Title: Macaca mulatta GPM6A, Neuronal membrane glycoprotein M6-a [F7H2U5]

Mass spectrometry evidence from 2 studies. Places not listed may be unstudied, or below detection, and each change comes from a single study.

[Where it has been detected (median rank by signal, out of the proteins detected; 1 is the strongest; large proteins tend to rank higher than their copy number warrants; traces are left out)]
superior temporal gyrus | rank 22 of 6000 (1 study)
supramarginal gyrus | rank 25 of 6200 (1 study)
frontal pole | rank 25 of 6000 (1 study)
hypothalamus | rank 71 of 6100 (1 study)
hippocampus | rank 79 of 5800 (1 study)
entorhinal cortex | rank 54 of 1300 (1 study)
dorsolateral prefrontal cortex | rank 50 of 1100 (1 study)
primary visual cortex | rank 53 of 1200 (1 study)
adrenal gland | rank 2300 of 7100 (1 study)
lung | rank 2800 of 6200 (1 study)
pituitary gland | rank 5100 of 7200 (1 study)